cysteine--tRNA ligase (LOC100777447) in Glycine max

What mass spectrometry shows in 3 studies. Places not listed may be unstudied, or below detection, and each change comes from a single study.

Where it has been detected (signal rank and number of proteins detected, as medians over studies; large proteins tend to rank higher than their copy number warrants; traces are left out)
* leaf — no. 2600 of 7200 (1 study)
* root — no. 2800 of 5500 (1 study)
* alternative protein food — no. 3000 of 4300 (1 study)